**CBR3 – Carbonyl reductase [NADPH] 3, Homo sapiens (entries 1 to 238 of 715)**

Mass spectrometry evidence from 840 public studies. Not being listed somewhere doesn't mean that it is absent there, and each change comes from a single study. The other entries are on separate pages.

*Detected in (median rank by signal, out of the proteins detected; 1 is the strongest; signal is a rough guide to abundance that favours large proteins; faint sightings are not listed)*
- medulla oblongata: no. 96 of 2900 (1 study)
- lung fibroblasts on scaffold: no. 48 of 390 (1 study)
- jejunal mucosa: no. 210 of 6400 (1 study)
- occipital cortex: no. 160 of 3800 (1 study)
- jejunal enterocytes: no. 220 of 6200 (1 study)
- parietal cortex: no. 170 of 3700 (1 study)
- temporal lobe: no. 200 of 3800 (1 study)
- brain: no. 240 of 3800 (7 studies, 150 to 3000)
- endometrium: no. 290 of 4000 (1 study)
- HT-29 cells: no. 470 of 9400 (2 studies, 34 to 900)
- lung airway cells: no. 190 of 1500 (1 study)
- trigeminal ganglion: no. 270 of 2300 (1 study)
- motor cortex: no. 310 of 3000 (1 study)
- NCI-H2030 cells: no. 420 of 5600 (2 studies, 260 to 580)
- anus: no. 290 of 2600 (1 study)
- NCI-H292 cells: no. 450 of 6000 (1 study)
- placenta: no. 300 of 2500 (1 study)
- SNU-475 cells: no. 190 of 1000 (1 study)
- carotid atherosclerotic plaque: no. 430 of 4400 (1 study)
- high-grade glioma: no. 390 of 3500 (2 studies, 270 to 510)
- left ventricle myocardium: no. 360 of 2800 (1 study)
- epidermis: no. 340 of 2400 (2 studies, 210 to 460)
- glioblastoma: no. 430 of 3600 (7 studies, 170 to 2400)
- tonsil: no. 340 of 2200 (1 study)
- vertebra bone marrow: no. 540 of 5400 (1 study)
- cultured adipocytes: no. 570 of 6000 (1 study)
- patient-derived glioblastoma cells: no. 480 of 4100 (1 study)
- melanoma: no. 660 of 7300 (3 studies, 260 to 2200)
- MD55A3 cells: no. 700 of 7700 (1 study)
- exocrine pancreas: no. 650 of 6700 (1 study)
- seminal vesicle: no. 340 of 1800 (1 study)
- ovary: no. 490 of 3600 (2 studies, 440 to 550)
- pancreatic islets: no. 690 of 6900 (1 study)
- sweat: no. 250 of 920 (2 studies, 200 to 300)
- HMC3 cells: no. 750 of 8200 (1 study)
- gingival fibroblasts (Homo sapiens with Human alphaherpesvirus 1): no. 600 of 5200 (1 study)
- appendix: no. 380 of 2000 (1 study)
- synovial fibroblasts: no. 690 of 6000 (1 study)
- HEL cells: no. 670 of 5500 (1 study)
- meninges: no. 480 of 2800 (2 studies, 350 to 620)
- skin organoid epidermis: no. 780 of 7100 (1 study)
- jejunal enteroids: no. 760 of 6700 (1 study)
- trophectoderm-like cells: no. 870 of 8600 (1 study)
- pancreatic β-like cell spheroids: no. 460 of 2400 (1 study)
- alveolar type 2 epithelial cells: no. 490 of 2600 (1 study)
- LX-2 cells: no. 840 of 7300 (2 studies, 740 to 930)
- oral squamous cell carcinoma: no. 670 of 4600 (1 study)
- dermal interstitial fluid: no. 360 of 1300 (1 study)
- HCA2 fibroblasts: no. 450 of 2000 (1 study)
- differentiated neurons: no. 570 of 3200 (1 study)
- SW1463 cells: no. 940 of 8600 (1 study)
- retina: no. 470 of 2100 (1 study)
- cerebellum: no. 630 of 3700 (5 studies, 100 to 2100)
- upper respiratory tract swabs (Homo sapiens with Severe acute respiratory syndrome coronavirus 2): no. 380 of 1200 (1 study)
- LP-1 cells: no. 980 of 8100 (1 study)
- LN-18 cells: no. 520 of 2300 (1 study)
- osteoblasts: no. 920 of 7100 (1 study)
- pluripotent stem cells: no. 840 of 5600 (1 study)
- melanoma tumor: no. 580 of 2700 (1 study)
- tumor interstitial fluid: no. 420 of 1400 (2 studies, 330 to 500)
- BJ-5ta cells: no. 910 of 6400 (1 study)
- hepatocytes: no. 770 of 4500 (3 studies, 750 to 1500)
- liver: no. 800 of 4800 (12 studies, middle half 360 to 2000)
- white matter: no. 640 of 3100 (4 studies, 68 to 2800)
- Huh1 cells: no. 890 of 5900 (2 studies, 410 to 1400)
- thyroid: no. 520 of 1900 (3 studies, 360 to 1200)
- NB1 cells: no. 1100 of 8300 (2 studies, 460 to 1700)
- VCaP cells: no. 1000 of 7100 (1 study)
- fibroblastic foci: no. 430 of 1300 (1 study)
- RPMI-8226 cells: no. 840 of 4900 (3 studies, 300 to 860)
- HEK293 Flp-In cells: no. 1100 of 8400 (1 study)
- WM239A cells: no. 1000 of 7200 (1 study)
- SCC13 cells: no. 810 of 4400 (1 study)
- pheochromocytoma cells: no. 740 of 3600 (1 study)
- SW48 cells: no. 720 of 3400 (1 study)
- saliva: no. 420 of 1100 (2 studies, 240 to 590)
- HMEC-1 cells: no. 730 of 3300 (1 study)
- BT-20 cells: no. 980 of 6000 (2 studies, 590 to 1400)
- hTERT RPE-1 cells: no. 1100 of 7100 (3 studies, 320 to 1700)
- pancreas: no. 1000 of 6200 (3 studies, 560 to 3200)
- esophagus: no. 750 of 3400 (5 studies, 300 to 3200)
- glioblastoma tumor: no. 730 of 3100 (1 study)
- LNCaP AI cells: no. 1100 of 6700 (1 study)
- HFFF-TERT fibroblasts (Homo sapiens with human cytomegalovirus): no. 1000 of 5800 (1 study)
- skeletal muscle myotubes: no. 780 of 3400 (2 studies, 730 to 840)
- HFFF-TERT fibroblasts: no. 1100 of 6900 (2 studies, 1100 to 1200)
- HFF-1 cells: no. 920 of 4700 (4 studies, 490 to 1900)
- HaCaT cells: no. 850 of 3900 (7 studies, 360 to 2200)
- adrenal gland: no. 1000 of 5600 (2 studies, 390 to 1600)
- subcutaneous adipose tissue: no. 750 of 3100 (4 studies, 15 to 1300)
- hCMEC/D3 cells: no. 1000 of 5500 (2 studies, 790 to 1200)
- CD4+ CAR-T cells: no. 980 of 5100 (1 study)
- CD4+ T cells: no. 990 of 5300 (2 studies, 600 to 1400)
- BEAS-2B cells: no. 990 of 5100 (2 studies, 940 to 1000)
- fibroblasts (Homo sapiens with human cytomegalovirus): no. 1100 of 6600 (1 study)
- pelvis bone marrow: no. 1000 of 5500 (1 study)
- SK-OV-3 cells: no. 940 of 4400 (4 studies, 540 to 2600)
- skull bone marrow: no. 930 of 4300 (1 study)
- HFFF-TERT fibroblasts (Homo sapiens with Vaccinia virus): no. 1200 of 6900 (2 studies, 1100 to 1300)
- meningioma: no. 670 of 2100 (1 study)
- mesangial cells: no. 1200 of 6800 (1 study)
- sputum: no. 640 of 1900 (2 studies, 490 to 800)
- cerebral cortex: no. 1100 of 5500 (5 studies, 200 to 2900)
- aortic valve: no. 910 of 3800 (1 study)
- MIA PaCa-2 cells: no. 1100 of 5000 (12 studies, middle half 630 to 1800)
- brown adipocytes: no. 840 of 3100 (1 study)
- monocyte-derived mature dendritic cells (Homo sapiens with Human alphaherpesvirus 1): no. 950 of 3900 (1 study)
- dental pulp stem cells: no. 1000 of 4400 (1 study)
- RCC4 cells: no. 1200 of 6300 (1 study)
- BT-474 cells: no. 1200 of 5800 (4 studies, 740 to 1400)
- MDA-MB-415 cells: no. 980 of 4000 (1 study)
- SK-MEL-28 cells: no. 1300 of 7000 (2 studies, 950 to 1700)
- Caki-2 cells: no. 900 of 3300 (1 study)
- foreskin fibroblasts: no. 860 of 3000 (3 studies, 780 to 1300)
- tear fluid: no. 870 of 3000 (5 studies, 190 to 1700)
- SCaBER cells: no. 1200 of 5400 (1 study)
- peripheral blood mononuclear cells: no. 1100 of 4500 (2 studies, 690 to 1400)
- HSB-2 cells: no. 920 of 3300 (1 study)
- T cells: no. 970 of 3700 (4 studies, 870 to 1100)
- pancreatic ductal adenocarcinoma xenograft (Homo sapiens with Mus musculus): no. 850 of 2800 (1 study)
- memory T cells: no. 1200 of 5500 (1 study)
- lung alveoli: no. 660 of 1700 (1 study)
- PC-3 cells: no. 1300 of 6400 (9 studies, middle half 930 to 1500)
- RC-K8 cells: no. 1400 of 7800 (1 study)
- dermal fibroblasts: no. 1200 of 5000 (9 studies, middle half 910 to 1700)
- H4 neuroglioma cells: no. 960 of 3500 (1 study)
- Hs68 cells: no. 560 of 1200 (1 study)
- EBC-1 cells: no. 1200 of 5000 (2 studies, 930 to 1400)
- mature scar: no. 620 of 1400 (1 study)
- 786-O cells: no. 670 of 1600 (1 study)
- SeAx cells: no. 980 of 3500 (1 study)
- monocyte-derived mature dendritic cells: no. 1000 of 3900 (1 study)
- thoracic aorta: no. 1400 of 6800 (1 study)
- breast: no. 1300 of 5900 (3 studies, 500 to 1800)
- colon submucosa/wall: no. 920 of 3000 (1 study)
- H4 cells: no. 1200 of 5100 (1 study)
- Hs 766T cells: no. 840 of 2400 (2 studies, 760 to 910)
- bile duct: no. 900 of 2800 (2 studies, 370 to 1400)
- nasal secretions: no. 640 of 1400 (1 study)
- bone marrow stromal stem cells: no. 1000 of 3700 (1 study)
- skin fibroblasts: no. 1100 of 4100 (9 studies, middle half 780 to 1200)
- naive T cells: no. 1300 of 5400 (1 study)
- A549-ACE2 cells (Homo sapiens with Severe acute respiratory syndrome-related coronavirus): no. 1300 of 5700 (1 study)
- T24 cells: no. 1200 of 4400 (4 studies, 350 to 3500)
- platelets: no. 1100 of 3800 (2 studies)
- sperm: no. 1200 of 5000 (5 studies, 1100 to 2100)
- mature monocyte-derived dendritic cells (Homo sapiens with human herpesvirus 1): no. 1100 of 3800 (1 study)
- skin: no. 990 of 3200 (12 studies, middle half 830 to 1100)
- HFFF2 cells: no. 1400 of 6700 (1 study)
- monocyte-derived mature dendritic cells (Homo sapiens with Human alphaherpesvirus 2): no. 1100 of 3900 (1 study)
- mitral valve: no. 960 of 3000 (1 study)
- U251 cells: no. 1300 of 5400 (3 studies, 1200 to 1400)
- A-498 cells: no. 1300 of 5300 (2 studies, 890 to 1700)
- MV4-11 cells: no. 1500 of 7400 (3 studies, 1000 to 4000)
- HBEC3-KT cells: no. 1200 of 4600 (1 study)
- RPE1 cells: no. 1100 of 3800 (4 studies, 480 to 2000)
- prostate: no. 900 of 2500 (4 studies, 280 to 1900)
- skeletal muscle: no. 1100 of 3900 (4 studies, 650 to 2500)
- umbilical vein endothelial cells: no. 1300 of 5400 (5 studies, 1100 to 3000)
- femoral artery: no. 1100 of 3600 (1 study)
- induced regulatory T cells: no. 1100 of 3500 (1 study)
- Ewing sarcoma cells: no. 1600 of 7300 (1 study)
- intestine: no. 930 of 2600 (1 study)
- UPMM3 cells: no. 1000 of 3200 (1 study)
- bronchoalveolar lavage fluid: no. 810 of 1900 (2 studies, 280 to 1300)
- mature monocyte-derived dendritic cells: no. 1100 of 3800 (1 study)
- SKOV3-IP1 cells: no. 1500 of 6300 (1 study)
- astrocytes: no. 910 of 2400 (1 study)
- head and neck squamous cell carcinoma tumor: no. 1800 of 9200 (1 study)
- articular chondrocytes: no. 1600 of 7200 (1 study)
- temporal artery: no. 1200 of 4200 (1 study)
- lung adenocarcinoma cells: no. 1600 of 7100 (2 studies, 600 to 2600)
- lymphoma cell lines: no. 1800 of 9100 (1 study)
- urinary bladder: no. 1000 of 3100 (2 studies, 650 to 1400)
- SiHa cells: no. 720 of 1400 (1 study)
- uterine fluid: no. 930 of 2400 (1 study)
- gingiva: no. 720 of 1400 (1 study)
- HPAF-II cells: no. 840 of 1900 (1 study)
- choroid plexus organoids: no. 1500 of 6300 (1 study)
- thyroid gland: no. 1000 of 2700 (2 studies, 790 to 1200)
- heart: no. 1300 of 4200 (3 studies, 990 to 1500)
- SUM159PT cells: no. 1500 of 5600 (5 studies, 840 to 4700)
- RD cells: no. 1700 of 7700 (2 studies, 650 to 2800)
- UMRC-2 cells: no. 960 of 2400 (1 study)
- stratum corneum: no. 1200 of 3500 (1 study)
- CD34+ hematopoietic stem/progenitor cells: no. 1700 of 7000 (1 study)
- mesenchymal stem cells: no. 1600 of 6300 (3 studies, 1200 to 2300)
- SiHa cells (Homo sapiens with Human papillomavirus type 16): no. 1300 of 3900 (1 study)
- visceral adipose tissue: no. 950 of 2300 (3 studies, 10 to 1600)
- bone marrow mesenchymal progenitor cells: no. 1200 of 3500 (1 study)
- RPTEC/TERT1 cells: no. 1200 of 3300 (2 studies, 1100 to 1200)
- BT-549 cells: no. 1500 of 5900 (4 studies, 360 to 2400)
- Flp-In 293 cells: no. 1800 of 7700 (1 study)
- U-87 MG cells: no. 1700 of 7400 (3 studies, 1000 to 3100)
- Ewing sarcoma xenograft tumors (Homo sapiens with Mus musculus): no. 1500 of 5600 (1 study)
- AC16 cells (Homo sapiens with Severe acute respiratory syndrome coronavirus 2): no. 1300 of 4400 (1 study)
- UPMM2 cells: no. 1100 of 3000 (1 study)
- MDA-MB-231-LM2 cells: no. 1500 of 5600 (1 study)
- CHME3 cells: no. 1200 of 3800 (1 study)
- Purkinje cells: no. 1200 of 3400 (1 study)
- A549 cells (Homo sapiens with Influenza A virus): no. 1700 of 7100 (4 studies, 1300 to 4900)
- A431 cells: no. 1400 of 4400 (3 studies, 930 to 3300)
- A549 cells (Homo sapiens with Influenza B virus): no. 1500 of 5300 (1 study)
- IMR-90 cells: no. 1800 of 7500 (1 study)
- DAOY cells: no. 1600 of 5900 (2 studies, 720 to 2500)
- bone marrow mesenchymal stromal cells: no. 1400 of 4800 (2 studies, 1200 to 1700)
- MDA-MB-468 cells: no. 1600 of 5600 (5 studies, 1200 to 2100)
- olfactory neuroepithelial cells: no. 1100 of 2900 (1 study)
- iris: no. 1100 of 2800 (1 study)
- substantia nigra: no. 1500 of 5000 (2 studies)
- neuroepithelial stem cells: no. 1200 of 3200 (1 study)
- SNU-423 cells: no. 1700 of 6600 (1 study)
- KGN cells: no. 1400 of 4100 (3 studies, 1000 to 1500)
- MRC-5 cells (Homo sapiens with Simian adenovirus Y25 with Severe acute respiratory syndrome coronavirus 2): no. 1600 of 5900 (1 study)
- OMM2.5 cells: no. 1200 of 3400 (1 study)
- esophageal epithelium: no. 1100 of 2500 (1 study)
- MCF7-TR cells: no. 1200 of 3100 (1 study)
- nasal mucosa: no. 1400 of 4000 (1 study)
- mobilized peripheral blood CD34+ cells: no. 2000 of 8300 (1 study)
- kidney: no. 1100 of 2800 (2 studies, 560 to 1700)
- AC16 cells: no. 1700 of 6500 (2 studies, 1100 to 2400)
- synovial membrane: no. 1800 of 7000 (1 study)
- endothelial colony forming cells: no. 2000 of 8300 (1 study)
- myotubes: no. 1500 of 4800 (1 study)
- ocular surface: no. 870 of 1600 (1 study)
- HFFF-TERT fibroblasts (Homo sapiens with Human betaherpesvirus 5): no. 1800 of 7000 (2 studies, 1200 to 2500)
- SET-2 cells: no. 1700 of 5900 (1 study)
- CD8+ T cells: no. 1100 of 2600 (3 studies, 970 to 1500)
- dermis: no. 1100 of 2500 (2 studies, 790 to 1400)
- cancer-associated fibroblasts: no. 1800 of 6700 (2 studies, 1700 to 1900)
- left atrium: no. 1600 of 5300 (1 study)
- fibroblasts (Homo sapiens with Murine respirovirus): no. 1900 of 7300 (1 study)
- MFM223 and MDA-MB-231 cells: no. 1900 of 6900 (1 study)
- PC-3 and PC-3M cells: no. 1200 of 2600 (1 study)
- bronchial epithelial cells: no. 1400 of 3700 (3 studies, 660 to 3600)
- neuroblastoma cells: no. 1400 of 3800 (1 study)
- cardiac fibroblasts: no. 1300 of 3200 (2 studies, 1200 to 1400)
- MelJuSo cells: no. 1900 of 6700 (1 study)